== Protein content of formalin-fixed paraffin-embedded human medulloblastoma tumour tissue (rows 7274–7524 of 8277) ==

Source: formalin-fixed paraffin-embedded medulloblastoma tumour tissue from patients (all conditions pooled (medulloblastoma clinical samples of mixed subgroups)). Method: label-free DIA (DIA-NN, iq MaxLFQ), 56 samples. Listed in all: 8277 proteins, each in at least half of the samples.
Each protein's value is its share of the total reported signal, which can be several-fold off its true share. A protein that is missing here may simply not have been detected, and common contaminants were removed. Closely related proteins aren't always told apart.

Rank	Gene	Accession	Protein	Abundance (ppm)	Found in
7274	SLC16A2	P36021	Monocarboxylate transporter 8	6.5	50/56
7275	USP20	Q9Y2K6	Ubiquitin carboxyl-terminal hydrolase 20	6.5	44/56
7276	ASXL2	Q76L83	Putative Polycomb group protein ASXL2	6.5	37/56
7277	MUTYH	Q9UIF7	Adenine DNA glycosylase	6.5	36/56
7278	ZBTB37	Q5TC79	Zinc finger and BTB domain-containing protein 37	6.5	30/56
7279	GANC	Q8TET4	Neutral alpha-glucosidase C	6.5	35/56
7280	IGLV3-19	P01714	Immunoglobulin lambda variable 3-19	6.5	46/56
7281	SYT2	Q8N9I0	Synaptotagmin-2	6.5	29/56
7282	CHIC2	Q9UKJ5	Cysteine-rich hydrophobic domain-containing protein 2	6.5	45/56
7283	ADPRH	P54922	ADP-ribosylhydrolase ARH1	6.5	43/56
7284	H3-4	Q16695	Histone H3.1t	6.5	35/56
7285	SNRNP35	Q16560	U11/U12 small nuclear ribonucleoprotein 35 kDa protein	6.5	41/56
7286	AK6	Q9Y3D8	Adenylate kinase isoenzyme 6	6.5	30/56
7287	ZNF655	Q8N720	Zinc finger protein 655	6.5	52/56
7288	PLEKHA2	Q9HB19	Pleckstrin homology domain-containing family A member 2	6.5	45/56
7289	RAB3IP	Q96QF0	Rab-3A-interacting protein	6.5	43/56
7290	CCDC120	Q96HB5	Coiled-coil domain-containing protein 120	6.5	45/56
7291	MARK4	Q96L34	MAP/microtubule affinity-regulating kinase 4	6.4	41/56
7292	CYBA	P13498	Cytochrome b-245 light chain	6.4	32/56
7293	SUMO3	P55854	Small ubiquitin-related modifier 3	6.4	49/56
7294	PDE3A	Q14432	cGMP-inhibited 3',5'-cyclic phosphodiesterase 3A	6.4	30/56
7295	HMGN1	P05114	Non-histone chromosomal protein HMG-14	6.4	50/56
7296	ERI1	Q8IV48	3'-5' exoribonuclease 1	6.4	38/56
7297	YIF1B	Q5BJH7	Protein YIF1B	6.4	34/56
7298	AMOTL1	Q8IY63	Angiomotin-like protein 1	6.4	44/56
7299	FSTL4	Q6MZW2	Follistatin-related protein 4	6.4	32/56
7300	ZBTB17	Q13105	Zinc finger and BTB domain-containing protein 17	6.4	45/56
7301	SLC35E2B	P0CK96	Solute carrier family 35 member E2B	6.4	37/56
7302	C2orf72	A6NCS6	Uncharacterized protein C2orf72	6.4	38/56
7303	REEP4	Q9H6H4	Receptor expression-enhancing protein 4	6.4	40/56
7304	HMGXB4	Q9UGU5	HMG domain-containing protein 4	6.4	48/56
7305	NDOR1	Q9UHB4	NADPH-dependent diflavin oxidoreductase 1	6.4	46/56
7306	MAPKBP1	O60336	Mitogen-activated protein kinase-binding protein 1	6.4	42/56
7307	WNK3	Q9BYP7	Serine/threonine-protein kinase WNK3	6.4	32/56
7308	VSIG4	Q9Y279	V-set and immunoglobulin domain-containing protein 4	6.4	35/56
7309	PTPN13	Q12923	Tyrosine-protein phosphatase non-receptor type 13	6.4	35/56
7310	TOPBP1	Q92547	DNA topoisomerase 2-binding protein 1	6.4	39/56
7311	PUS7L	Q9H0K6	Pseudouridylate synthase PUS7L	6.4	43/56
7312	DGKZ	Q13574	Diacylglycerol kinase zeta	6.4	44/56
7313	DNAJC14	Q6Y2X3	DnaJ homolog subfamily C member 14	6.4	40/56
7314	COQ10B	Q9H8M1	Coenzyme Q-binding protein COQ10 homolog B, mitochondrial	6.4	36/56
7315	PTCD1	O75127	Pentatricopeptide repeat-containing protein 1, mitochondrial	6.4	48/56
7316	XYLT1	Q86Y38	Xylosyltransferase 1	6.4	42/56
7317	RNF216	Q9NWF9	E3 ubiquitin-protein ligase RNF216	6.3	42/56
7318	PARP10	Q53GL7	Protein mono-ADP-ribosyltransferase PARP10	6.3	45/56
7319	SPPL2A	Q8TCT8	Signal peptide peptidase-like 2A	6.3	44/56
7320	CEP350	Q5VT06	Centrosome-associated protein 350	6.3	45/56
7321	BCORL1	Q5H9F3	BCL-6 corepressor-like protein 1	6.3	42/56
7322	TENT4B	Q8NDF8	Terminal nucleotidyltransferase 4B	6.3	40/56
7323	IFRD1	O00458	Interferon-related developmental regulator 1	6.3	47/56
7324	ZBTB5	O15062	Zinc finger and BTB domain-containing protein 5	6.3	43/56
7325	ZNF664	Q8N3J9	Zinc finger protein 664	6.3	46/56
7326	MED26	O95402	Mediator of RNA polymerase II transcription subunit 26	6.3	43/56
7327	CECR2	Q9BXF3	Chromatin remodeling regulator CECR2	6.3	32/56
7328	PRR14	Q9BWN1	Proline-rich protein 14	6.3	37/56
7329	SH3BP1	Q9Y3L3	SH3 domain-binding protein 1	6.3	36/56
7330	SLC27A2	O14975	Long-chain fatty acid transport protein 2	6.3	40/56
7331	RAB25	P57735	Ras-related protein Rab-25	6.3	29/56
7332	MAN2A1	Q16706	Alpha-mannosidase 2	6.3	39/56
7333	VAMP4	O75379	Vesicle-associated membrane protein 4	6.3	51/56
7334	CBLB	Q13191	E3 ubiquitin-protein ligase CBL-B	6.3	41/56
7335	PLSCR3	Q9NRY6	Phospholipid scramblase 3	6.3	40/56
7336	PLXNB3	Q9ULL4	Plexin-B3	6.3	42/56
7337	NSG2	Q9Y328	Neuronal vesicle trafficking-associated protein 2	6.3	34/56
7338	PRUNE2	Q8WUY3	Protein prune homolog 2	6.3	36/56
7339	SNX19	Q92543	Sorting nexin-19	6.3	47/56
7340	EBP	Q15125	3-beta-hydroxysteroid-Delta(8),Delta(7)-isomerase	6.3	29/56
7341	PLD2	O14939	Phospholipase D2	6.2	43/56
7342	PIK3R3	Q92569	Phosphatidylinositol 3-kinase regulatory subunit gamma	6.2	34/56
7343	VAMP8	Q9BV40	Vesicle-associated membrane protein 8	6.2	28/56
7344	GPX8	Q8TED1	Probable glutathione peroxidase 8	6.2	34/56
7345	RRN3	Q9NYV6	RNA polymerase I-specific transcription initiation factor RRN3	6.2	42/56
7346	TRIM41	Q8WV44	E3 ubiquitin-protein ligase TRIM41	6.2	42/56
7347	LZTR1	Q8N653	Leucine-zipper-like transcriptional regulator 1	6.2	48/56
7348	ZNF605	Q86T29	Zinc finger protein 605	6.2	43/56
7349	ZNF451	Q9Y4E5	E3 SUMO-protein ligase ZNF451	6.2	49/56
7350	FZR1	Q9UM11	Fizzy-related protein homolog	6.2	44/56
7351	CDCA5	Q96FF9	Sororin	6.2	41/56
7352	PVALB	P20472	Parvalbumin alpha	6.2	30/56
7353	PRR14L	Q5THK1	Protein PRR14L	6.2	38/56
7354	BACE1	P56817	Beta-secretase 1	6.2	28/56
7355	FLT1	P17948	Vascular endothelial growth factor receptor 1	6.2	42/56
7356	WDR17	Q8IZU2	WD repeat-containing protein 17	6.2	45/56
7357	SNAPC3	Q92966	snRNA-activating protein complex subunit 3	6.2	46/56
7358	WDR83	Q9BRX9	WD repeat domain-containing protein 83	6.2	45/56
7359	NPC2	P61916	NPC intracellular cholesterol transporter 2	6.2	42/56
7360	SRSF8	Q9BRL6	Serine/arginine-rich splicing factor 8	6.2	47/56
7361	CDC37L1	Q7L3B6	Hsp90 co-chaperone Cdc37-like 1	6.2	35/56
7362	SRF	P11831	Serum response factor	6.2	31/56
7363	TDRP	Q86YL5	Testis development-related protein	6.2	40/56
7364	PLA2G15	Q8NCC3	Lysosomal phospholipase A and acyltransferase	6.2	32/56
7365	PLBD1	Q6P4A8	Phospholipase B-like 1	6.1	36/56
7366	MKLN1	Q9UL63	Muskelin	6.1	50/56
7367	TTC17	Q96AE7	Tetratricopeptide repeat protein 17	6.1	47/56
7368	ZNF420	Q8TAQ5	Zinc finger protein 420	6.1	46/56
7369	SPHK2	Q9NRA0	Sphingosine kinase 2	6.1	45/56
7370	PDE1B	Q01064	Dual specificity calcium/calmodulin-dependent 3',5'-cyclic nucleotide phosphodiesterase 1B	6.1	36/56
7371	RLF	Q13129	Zinc finger protein Rlf	6.1	42/56
7372	CEP250	Q9BV73	Centrosome-associated protein CEP250	6.1	53/56
7373	RAB11FIP2	Q7L804	Rab11 family-interacting protein 2	6.1	36/56
7374	F13B	P05160	Coagulation factor XIII B chain	6.1	40/56
7375	NR2C1	P13056	Nuclear receptor subfamily 2 group C member 1	6.1	44/56
7376	NOA1	Q8NC60	Nitric oxide-associated protein 1	6.1	38/56
7377	SHBG	P04278	Sex hormone-binding globulin	6.1	34/56
7378	USP54	Q70EL1	Ubiquitin carboxyl-terminal hydrolase 54	6.1	43/56
7379	ACSF2	Q96CM8	Medium-chain acyl-CoA ligase ACSF2, mitochondrial	6.1	46/56
7380	CTC1	Q2NKJ3	CST complex subunit CTC1	6.1	37/56
7381	COMMD6	Q7Z4G1	COMM domain-containing protein 6	6.1	37/56
7382	HIPK2	Q9H2X6	Homeodomain-interacting protein kinase 2	6.1	38/56
7383	GARRE1	O15063	Granule associated Rac and RHOG effector protein 1	6.1	33/56
7384	GRK5	P34947	G protein-coupled receptor kinase 5	6.1	32/56
7385	EEIG2	Q5T8I3	EEIG family member 2	6.1	43/56
7386	ZFYVE26	Q68DK2	Zinc finger FYVE domain-containing protein 26	6	50/56
7387	NFXL1	Q6ZNB6	NF-X1-type zinc finger protein NFXL1	6	35/56
7388	TUB	P50607	Tubby protein homolog	6	40/56
7389	SFT2D3	Q587I9	Vesicle transport protein SFT2C	6	36/56
7390	S100P	P25815	Protein S100-P	6	48/56
7391	FTSJ1	Q9UET6	tRNA (cytidine(32)/guanosine(34)-2'-O)-methyltransferase	6	36/56
7392	NLGN2	Q8NFZ4	Neuroligin-2	6	28/56
7393	TOR4A	Q9NXH8	Torsin-4A	6	34/56
7394	NEU3	Q9UQ49	Sialidase-3	6	45/56
7395	CCDC25	Q86WR0	Coiled-coil domain-containing protein 25	6	42/56
7396	INPP5B	P32019	Type II inositol 1,4,5-trisphosphate 5-phosphatase	6	41/56
7397	PITPNM3	Q9BZ71	Membrane-associated phosphatidylinositol transfer protein 3	6	37/56
7398	CFAP36	Q96G28	Cilia- and flagella-associated protein 36	6	42/56
7399	ZNF581	Q9P0T4	Zinc finger protein 581	6	44/56
7400	PSMG4	Q5JS54	Proteasome assembly chaperone 4	6	38/56
7401	MNAT1	P51948	CDK-activating kinase assembly factor MAT1	6	48/56
7402	NR2F6	P10588	Nuclear receptor subfamily 2 group F member 6	6	37/56
7403	SRRM3	A6NNA2	Serine/arginine repetitive matrix protein 3	6	43/56
7404	PARL	Q9H300	Presenilin-associated rhomboid-like protein, mitochondrial	6	39/56
7405	RBIS	Q8N0T1	Ribosomal biogenesis factor	6	38/56
7406	CENATAC	Q86UT8	Centrosomal AT-AC splicing factor	6	40/56
7407	PABIR2	Q7Z309	PABIR family member 2	6	40/56
7408	TMEM259	Q4ZIN3	Membralin	6	45/56
7409	PRMT7	Q9NVM4	Protein arginine N-methyltransferase 7	5.9	36/56
7410	IGFBP2	P18065	Insulin-like growth factor-binding protein 2	5.9	30/56
7411	HGSNAT	Q68CP4	Heparan-alpha-glucosaminide N-acetyltransferase	5.9	35/56
7412	BBS4	Q96RK4	BBSome complex member BBS4	5.9	47/56
7413	NGDN	Q8NEJ9	Neuroguidin	5.9	42/56
7414	RAD18	Q9NS91	E3 ubiquitin-protein ligase RAD18	5.9	36/56
7415	AP5S1	Q9NUS5	AP-5 complex subunit sigma-1	5.9	40/56
7416	MOB3C	Q70IA8	MOB kinase activator 3C	5.9	38/56
7417	YIPF6	Q96EC8	Protein YIPF6	5.9	42/56
7418	SDE2	Q6IQ49	Splicing regulator SDE2	5.9	41/56
7419	IGSF1	Q8N6C5	Immunoglobulin superfamily member 1	5.9	34/56
7420	ITM2C	Q9NQX7	Integral membrane protein 2C	5.9	35/56
7421	LIMD2	Q9BT23	LIM domain-containing protein 2	5.9	48/56
7422	ZCCHC4	Q9H5U6	rRNA N(6)-adenosine-methyltransferase ZCCHC4	5.9	48/56
7423	ATXN1L	P0C7T5	Ataxin-1-like	5.9	40/56
7424	SFMBT1	Q9UHJ3	Scm-like with four MBT domains protein 1	5.9	45/56
7425	MACIR	Q96GV9	Macrophage immunometabolism regulator	5.9	37/56
7426	CEP164	Q9UPV0	Centrosomal protein of 164 kDa	5.8	37/56
7427	SAMD4A	Q9UPU9	Protein Smaug homolog 1	5.8	37/56
7428	FAM171B	Q6P995	Protein FAM171B	5.8	38/56
7429	ABCA1	O95477	Phospholipid-transporting ATPase ABCA1	5.8	43/56
7430	NDN	Q99608	Necdin	5.8	46/56
7431	LZTS1	Q9Y250	Leucine zipper putative tumor suppressor 1	5.8	41/56
7432	PARP14	Q460N5	Protein mono-ADP-ribosyltransferase PARP14	5.8	42/56
7433	NEBL	O76041	Nebulette	5.8	43/56
7434	RB1CC1	Q8TDY2	RB1-inducible coiled-coil protein 1	5.8	45/56
7435	RHOBTB3	O94955	Rho-related BTB domain-containing protein 3	5.8	37/56
7436	AGPAT2	O15120	1-acyl-sn-glycerol-3-phosphate acyltransferase beta	5.8	28/56
7437	MLLT11	Q13015	Protein AF1q	5.8	30/56
7438	CDAN1	Q8IWY9	Codanin-1	5.8	47/56
7439	STX10	O60499	Syntaxin-10	5.8	37/56
7440	RAB31	Q13636	Ras-related protein Rab-31	5.8	38/56
7441	USP25	Q9UHP3	Ubiquitin carboxyl-terminal hydrolase 25	5.8	44/56
7442	CDK10	Q15131	Cyclin-dependent kinase 10	5.8	42/56
7443	NEXN	Q0ZGT2	Nexilin	5.8	42/56
7444	CLEC3B	P05452	Tetranectin	5.8	35/56
7445	TLK1	Q9UKI8	Serine/threonine-protein kinase tousled-like 1	5.8	42/56
7446	SMAD9	O15198	Mothers against decapentaplegic homolog 9	5.8	40/56
7447	ZNF738	Q8NE65	Zinc finger protein 738	5.8	39/56
7448	ZFC3H1	O60293	Zinc finger C3H1 domain-containing protein	5.8	45/56
7449	CYP1B1	Q16678	Cytochrome P450 1B1	5.8	38/56
7450	USP31	Q70CQ4	Ubiquitin carboxyl-terminal hydrolase 31	5.8	40/56
7451	ZSCAN21	Q9Y5A6	Zinc finger and SCAN domain-containing protein 21	5.8	47/56
7452	MYO10	Q9HD67	Unconventional myosin-X	5.7	38/56
7453	VEGFA	P15692	Vascular endothelial growth factor A, long form	5.7	30/56
7454	MELTF	P08582	Melanotransferrin	5.7	36/56
7455	WDFY2	Q96P53	WD repeat and FYVE domain-containing protein 2	5.7	42/56
7456	NATD1	Q8N6N6	Protein NATD1	5.7	39/56
7457	FGGY	Q96C11	FGGY carbohydrate kinase domain-containing protein	5.7	42/56
7458	WDR19	Q8NEZ3	WD repeat-containing protein 19	5.7	39/56
7459	SGCE	O43556	Epsilon-sarcoglycan	5.7	40/56
7460	ABHD17A	Q96GS6	Alpha/beta hydrolase domain-containing protein 17A	5.7	39/56
7461	MAML2	Q8IZL2	Mastermind-like protein 2	5.7	36/56
7462	FBXL15	Q9H469	F-box/LRR-repeat protein 15	5.7	47/56
7463	KNSTRN	Q9Y448	Small kinetochore-associated protein	5.7	28/56
7464	SLC7A14	Q8TBB6	Solute carrier family 7 member 14	5.7	40/56
7465	KIAA1671	Q9BY89	Uncharacterized protein KIAA1671	5.7	39/56
7466	OLFM2	O95897	Noelin-2	5.7	31/56
7467	CCDC85C	A6NKD9	Coiled-coil domain-containing protein 85C	5.7	47/56
7468	PAPOLG	Q9BWT3	Poly(A) polymerase gamma	5.7	39/56
7469	FASTKD1	Q53R41	FAST kinase domain-containing protein 1, mitochondrial	5.7	39/56
7470	EIF2AK3	Q9NZJ5	Eukaryotic translation initiation factor 2-alpha kinase 3	5.7	39/56
7471	PELI1	Q96FA3	E3 ubiquitin-protein ligase pellino homolog 1	5.7	39/56
7472	PLEKHG5	O94827	Pleckstrin homology domain-containing family G member 5	5.7	40/56
7473	OVCA2	Q8WZ82	Esterase OVCA2	5.7	47/56
7474	PLEKHG2	Q9H7P9	Pleckstrin homology domain-containing family G member 2	5.7	38/56
7475	ZDHHC13	Q8IUH4	Palmitoyltransferase ZDHHC13	5.7	38/56
7476	ARHGAP25	P42331	Rho GTPase-activating protein 25	5.7	46/56
7477	IGLV2-18	A0A075B6J9	Immunoglobulin lambda variable 2-18	5.6	30/56
7478	SLC14A1	Q13336	Urea transporter 1	5.6	35/56
7479	C1QTNF3	Q9BXJ4	Complement C1q tumor necrosis factor-related protein 3	5.6	36/56
7480	PGPEP1	Q9NXJ5	Pyroglutamyl-peptidase 1	5.6	37/56
7481	ZFP1	Q6P2D0	Zinc finger protein 1 homolog	5.6	43/56
7482	RAB3IL1	Q8TBN0	Guanine nucleotide exchange factor for Rab-3A	5.6	37/56
7483	DOT1L	Q8TEK3	Histone-lysine N-methyltransferase, H3 lysine-79 specific	5.6	37/56
7484	HPSE	Q9Y251	Heparanase	5.6	33/56
7485	ENPP2	Q13822	Autotaxin	5.6	45/56
7486	DCUN1D3	Q8IWE4	DCN1-like protein 3	5.6	49/56
7487	PARD6A	Q9NPB6	Partitioning defective 6 homolog alpha	5.6	43/56
7488	CINP	Q9BW66	Cyclin-dependent kinase 2-interacting protein	5.6	46/56
7489	FAM50B	Q9Y247	Protein FAM50B	5.6	44/56
7490	ARFGEF3	Q5TH69	Brefeldin A-inhibited guanine nucleotide-exchange protein 3	5.6	35/56
7491	PIAS3	Q9Y6X2	E3 SUMO-protein ligase PIAS3	5.6	39/56
7492	ZSWIM9	Q86XI8	Uncharacterized protein ZSWIM9	5.6	42/56
7493	CDYL2	Q8N8U2	Chromodomain Y-like protein 2	5.6	28/56
7494	ZNF260	Q3ZCT1	Zinc finger protein 260	5.6	48/56
7495	MAP4K2	Q12851	Mitogen-activated protein kinase kinase kinase kinase 2	5.5	39/56
7496	UNC13D	Q70J99	Protein unc-13 homolog D	5.5	38/56
7497	PSMB10	P40306	Proteasome subunit beta type-10	5.5	37/56
7498	STK10	O94804	Serine/threonine-protein kinase 10	5.5	37/56
7499	HABP2	Q14520	Factor VII-activating protease	5.5	36/56
7500	NDEL1	Q9GZM8	Nuclear distribution protein nudE-like 1	5.5	42/56
7501	COL8A1	P27658	Collagen alpha-1(VIII) chain	5.5	32/56
7502	EXPH5	Q8NEV8	Exophilin-5	5.5	30/56
7503	PPM1D	O15297	Protein phosphatase 1D	5.5	46/56
7504	FBXL16	Q8N461	F-box/LRR-repeat protein 16	5.5	46/56
7505	ANKRD27	Q96NW4	Ankyrin repeat domain-containing protein 27	5.5	47/56
7506	ZNF330	Q9Y3S2	Zinc finger protein 330	5.5	43/56
7507	SCARB1	Q8WTV0	Scavenger receptor class B member 1	5.5	39/56
7508	HERPUD2	Q9BSE4	Homocysteine-responsive endoplasmic reticulum-resident ubiquitin-like domain member 2 protein	5.5	45/56
7509	PACSIN3	Q9UKS6	Protein kinase C and casein kinase substrate in neurons protein 3	5.5	34/56
7510	OTUD5	Q96G74	OTU domain-containing protein 5	5.5	39/56
7511	UEVLD	Q8IX04	Ubiquitin-conjugating enzyme E2 variant 3	5.5	49/56
7512	HAUS8	Q9BT25	HAUS augmin-like complex subunit 8	5.5	31/56
7513	EYA3	Q99504	Protein phosphatase EYA3	5.5	33/56
7514	RTN4R	Q9BZR6	Reticulon-4 receptor	5.4	37/56
7515	MMP8	P22894	Neutrophil collagenase	5.4	29/56
7516	ECT2	Q9H8V3	Protein ECT2	5.4	43/56
7517	GINS1	Q14691	DNA replication complex GINS protein PSF1	5.4	29/56
7518	SDC2	P34741	Syndecan-2	5.4	46/56
7519	PAK5	Q9P286	Serine/threonine-protein kinase PAK 5	5.4	38/56
7520	COMMD1	Q8N668	COMM domain-containing protein 1	5.4	41/56
7521	CD38	P28907	ADP-ribosyl cyclase/cyclic ADP-ribose hydrolase 1	5.4	42/56
7522	PLEKHA8	Q96JA3	Pleckstrin homology domain-containing family A member 8	5.4	46/56
7523	SYN3	O14994	Synapsin-3	5.4	34/56
7524	CPM	P14384	Carboxypeptidase M	5.4	48/56